**Phosphatidylserine synthase 2 (Ptdss2) in Mus musculus**

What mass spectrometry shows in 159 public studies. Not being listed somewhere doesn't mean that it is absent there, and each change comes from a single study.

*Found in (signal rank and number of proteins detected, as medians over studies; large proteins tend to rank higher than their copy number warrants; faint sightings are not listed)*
forebrain excitatory neurons; rank 1600 of 4700 (1 study)
subcutaneous adipose tissue; rank 2500 of 8700 (1 study)
visceral adipose tissue; rank 2500 of 8700 (1 study)
gonadal white adipocytes; rank 2500 of 7600 (1 study)
small intestine; rank 2400 of 6900 (1 study)
cortical neurons; rank 2400 of 6500 (2 studies, 1700 to 3200)
dorsal root ganglion; rank 2700 of 7900 (3 studies, 2200 to 4700)
kidney tubules; rank 2500 of 6100 (2 studies, 1800 to 3100)
cardiomyocytes; rank 2400 of 5500 (1 study)
testis; rank 2800 of 7200 (3 studies, 1800 to 3400)
cerebellum; rank 2800 of 6900 (3 studies, 2400 to 3500)
neural retina; rank 2700 of 6200 (2 studies, 2300 to 3100)
hypothalamus; rank 2900 of 7100 (2 studies, 2400 to 3400)
adipose tissue; rank 2800 of 6500 (1 study)
retina; rank 2400 of 4600 (8 studies, middle half 2000 to 2800)
brown adipose tissue; rank 2800 of 6000 (5 studies, 1800 to 4100)
kidney; rank 2900 of 6600 (13 studies, middle half 2400 to 3200)
olfactory bulb; rank 2200 of 3600 (1 study)
round spermatids; rank 2900 of 6100 (2 studies, 2100 to 3800)
brain endothelial cells; rank 3200 of 7200 (1 study)
primary neurons; rank 3600 of 9200 (1 study)
embryo head; rank 3300 of 7400 (1 study)
MH22a cells; rank 3100 of 6300 (1 study)
heart; rank 3000 of 5800 (2 studies, 2600 to 3300)
hippocampus; rank 3300 of 7000 (6 studies, 2600 to 5000)
brain; rank 3300 of 6800 (16 studies, middle half 2900 to 4600)
midbrain; rank 2900 of 5100 (1 study)
glomerulus; rank 2700 of 4100 (2 studies, 2600 to 2800)
gastrocnemius muscle; rank 2900 of 4700 (2 studies, 2100 to 3700)
hippocampal neurons; rank 3600 of 7300 (2 studies, 3100 to 4200)
cortex; rank 3500 of 6700 (1 study)
ovary; rank 3800 of 7900 (1 study)
kidney glomerulus; rank 4100 of 8800 (1 study)
embryonic stem cells; rank 3600 of 7000 (6 studies, 2900 to 4800)
skeletal muscle; rank 3600 of 6600 (2 studies, 3200 to 3900)
spinal cord stem cell cultures; rank 3100 of 4900 (1 study)
NSC-34 cells; rank 3600 of 6300 (1 study)
left ventricle; rank 3200 of 5100 (2 studies)
lung; rank 4100 of 8400 (5 studies, 2200 to 5400)
striatum; rank 3400 of 5700 (3 studies, 3000 to 5300)
right ventricle; rank 3200 of 4900 (1 study)
cortical astrocytes; rank 3700 of 6500 (1 study)
spleen; rank 4200 of 8200 (4 studies, 2300 to 5600)
spermatogonia; rank 3200 of 4600 (1 study)
microglia; rank 3800 of 6500 (6 studies, 1500 to 5900)
small intestine epithelium; rank 3300 of 4900 (1 study)
colon; rank 4700 of 9400 (2 studies, 4300 to 5100)
muscle stem cells; rank 4000 of 6900 (1 study)
head; rank 3700 of 5800 (1 study)
embryonic fibroblasts; rank 4200 of 7300 (6 studies, 1500 to 5600)
cardiac outflow tract; rank 3900 of 6200 (1 study)
tenocytes; rank 3900 of 6200 (1 study)
intestinal epithelial cells; rank 4300 of 7300 (1 study)
thalamus; rank 4800 of 8800 (1 study)
embryo; rank 3900 of 5700 (1 study)
subcutaneous white adipose tissue; rank 4300 of 6900 (2 studies, 3800 to 4800)
sciatic nerve; rank 4300 of 7000 (3 studies, 4300 to 4900)
intestine; rank 4700 of 8000 (1 study)
thymus; rank 4700 of 8000 (1 study)
Neuro-2a cells; rank 4600 of 7200 (2 studies, 4300 to 4800)
B16-F10 cells; rank 4700 of 7400 (1 study)
forebrain; rank 4800 of 7600 (1 study)
podocytes; rank 4800 of 7400 (1 study)
hepatoma cells; rank 5200 of 8600 (1 study)
cerebral cortex; rank 4800 of 7200 (3 studies, 4200 to 5800)
pancreatic cancer cells; rank 4800 of 7100 (1 study)
MIN6 cells; rank 5300 of 8300 (1 study)
IMG microglial cells; rank 5000 of 7300 (1 study)
fibroblasts; rank 5200 of 7900 (1 study)
BV-2 cells; rank 5300 of 8100 (1 study)
Hepa 1-6 cells; rank 5300 of 7800 (1 study)
spinal cord macrophages; rank 5500 of 8400 (1 study)
anterior presomitic mesoderm; rank 5400 of 7800 (1 study)
somites; rank 5400 of 7800 (1 study)
thoracic aorta; rank 5500 of 7900 (1 study)
glomeruli; rank 6300 of 9700 (1 study)

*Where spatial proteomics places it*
endoplasmic reticulum and golgi apparatus; E14TG2a cells

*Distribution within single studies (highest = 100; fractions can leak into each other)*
kidney 100, brain 72, liver 22
microglia 100, BV-2 cells 29, cultured microglia 25
kidney 100, brain 77, liver 19
dorsal root ganglion 100, dorsal spinal cord 78, sciatic nerve 46
fractions of 4T1 cells: blebbisomes 100, motile vesicles 73, 2800 g pellet 50, large extracellular vesicles 18, down to small extracellular vesicles 5

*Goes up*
mouse oocytes and preimplantation embryos; 8-cell embryo vs 4-cell embryo: quantified only in 8-cell (n=3)
splenic follicular B cells from mice, sorted and activated in culture with anti-IgM and IL-4 for 24 h; Myc knockout vs control: 1.5× (n=3)
primary B cells from mouse lymph nodes; activated vs naive: 1.6× (n=3)
in vitro activated cytotoxic T lymphocytes from mouse, maintained in IL-2; Usp30 knockout vs wild type, both restimulated with anti-CD3 for 4.5 h plus cycloheximide: 1.6× (n=4)
liver of mice fed a choline-deficient, L-amino acid-defined, high-fat diet; CGI-58 ASO vs control ASO, both on CDAHFD: 1.5× (n=6)
liver of male C57BL/6 mice; NPLC0393 vs no NPLC0393, both with CCl4: 1.9× (n=3)
sorted male germ cells from mouse testis; early pachytene vs zygotene spermatocytes: 1.6× (n=3)

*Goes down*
tibial bone marrow of adult male C57BL/6JCrl mice; adenine-induced chronic kidney disease vs control diet, both vehicle-treated: 1.5× (n=5)
interscapular brown adipose tissue of mice; high-fat diet vs normal chow diet: 1.3× (n=4)
primary CD4+ T cells from mice transduced with a Foxk1 vector vs primary CD4+ T cells from mice transduced with an empty vector; FOXK1 overexpression vs empty vector, both activated with CD3/CD28 for 48 h: 1.6× (n=4)
EpCAM+ colonic epithelial cells sorted from distal colon of C57BL/6 mice; wild-type C. rodentium-attached cells (6 dpi) vs uninfected: 1.5× (n=3)
EpCAM+ colonic epithelial cells sorted from distal colon of C57BL/6 mice; CRM12 C. rodentium-attached cells (6 dpi) vs uninfected: 1.4× (n=3)
mouse embryonic fibroblasts and early iPSC colonies during reprogramming with Yamanaka factors; day 3 vs day 0 of reprogramming, wild-type: 1.8× (n=3)
mouse embryonic fibroblasts and early iPSC colonies during reprogramming with Yamanaka factors; day 3 vs day 0 of reprogramming, CYLD-deficient: 1.7× (n=3)
cranial motor neurons induced from mouse embryonic stem cells; cyclopiazonic acid (36 h) vs untreated: 1.4× (n=2)
intestinal epithelial cells isolated from the colon of mice; wild-type Citrobacter rodentium infection vs uninfected: 1.4× (n=2)
liver of male C57BL/6 mice; CCl4 vs olive oil control: 1.7× (n=3)
allograft tumors of mouse melanoma cells grown in C57BL/6 mice; Ndufs4 knockout vs non-targeting control: 1.3× (n=4)
mouse MH22a hepatoma cells; tirapazamine-resistant subline (kept in 5 µM tirapazamine) vs parental line: 1.4× (n=3)
CD11b-positive microglia isolated from cerebrum of mice; APP NL-G-F knock-in vs wild type, 12 months old: 1.6× (n=3)
spleen of C57BL/6J mice; 4 weeks vs 1 week of age: 1.6× (n=10)
testes of adult mice; Mov10l1 conditional knockout vs littermate control: 2.7× (n=5)

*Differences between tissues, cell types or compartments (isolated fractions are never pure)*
extracellular vesicles from mouse 4T1 breast cancer cells; MoVes vs small EVs: 15× higher (n=3)
extracellular vesicles from mouse 4T1 breast cancer cells; MoVes vs large EVs: 3.3× higher (n=3)
Mus musculus; brain capillary fraction vs whole brain lysate: 1.9× higher (n=4)
Mus musculus; liver vs brain: 3.3× lower (n=2)
Mus musculus; liver vs brain: 4.2× lower (n=2)

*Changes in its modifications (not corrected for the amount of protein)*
S12 phosphorylation (Q9Z1X2): mouse Ba/F3 pro-B cells expressing JAK2 V617F; MEK inhibitor vs DMSO: quantified only in MEK inhibitor (n=4)
S12 phosphorylation (Q9Z1X2): mouse Ba/F3 cells expressing FLT3-ITD with the insertion in the juxtamembrane domain; quizartinib (24 h) vs untreated: 2.3× lower (n=4)
S12 phosphorylation (Q9Z1X2): ULK1/ULK2 double knockout mouse embryonic fibroblasts; HBSS starvation (1 h) vs fed DMEM, in ULK1-re-expressing cells: 1.6× lower (n=5)
S12 phosphorylation (Q9Z1X2): mouse embryonic stem cells (E14TG2a) differentiated towards epiblast-like cells; 72 h of epiblast-like cell induction vs untreated: 3.5× lower (n=4)
S12 phosphorylation (Q9Z1X2): Erk1-knockout, Erk2-null mouse embryonic stem cells expressing analogue-sensitive Erk2 Q103A and inducible cRAF-ErT2; 4OHT induction of cRAF-ErT2 (2 h) vs non-induced, both with DMSO: 1.9× higher (n=3)
S12 phosphorylation (Q9Z1X2): Erk1-knockout, Erk2-null mouse embryonic stem cells expressing analogue-sensitive Erk2 Q103A and inducible cRAF-ErT2; 1-NM-PP1 vs DMSO pretreatment, both with 4OHT induction: 1.5× lower (n=3)
S12+S16 phosphorylation (Q9Z1X2): cortex of 4-6 week-old mice; TrkC D240A;D242A knock-in vs wild type: 1.3× lower (n=4)
S14 phosphorylation (Q9Z1X2): hippocampus of adult male C57BL/6N mice; pilocarpine-induced status epilepticus vs mock treatment, both 24 h after, diazepam given to both: 1.4× higher (n=4)
S16 phosphorylation (Q9Z1X2): mouse 3T3-L1 adipocytes differentiated in culture; chronic insulin vs untreated, both insulin-stimulated: 3.8× lower (n=4)
S16 phosphorylation (Q9Z1X2): mouse 3T3-L1 adipocytes differentiated in culture; dexamethasone vs untreated, both insulin-stimulated: 2.9× lower (n=4)
S16 phosphorylation (Q9Z1X2): mouse 3T3-L1 adipocytes differentiated in culture; TNF vs untreated, both insulin-stimulated: 1.7× lower (n=4)
S16 phosphorylation (Q9Z1X2): mouse 3T3-L1 adipocytes differentiated in culture; dexamethasone vs untreated, both unstimulated: 6.5× lower (n=4)
S16 phosphorylation (Q9Z1X2): mouse 3T3-L1 adipocytes differentiated in culture; TNF vs untreated, both unstimulated: 2.5× lower (n=4)
S16 phosphorylation (Q9Z1X2): mouse embryonic stem cells (E14TG2a) differentiated towards epiblast-like cells; 72 h of epiblast-like cell induction vs untreated: 3.8× lower (n=4)
S16 phosphorylation (Q9Z1X2): mouse embryonic stem cells grown in SILAC medium; etoposide (0.5 µM, 4 h) vs untreated: 1.7× lower (n=2)
S16 phosphorylation (Q9Z1X2): mouse NIH3T3 cell clones stably expressing human Erk1; day 3 vs day 1 after plating, wild-type Erk1: 2.2× lower (n=3)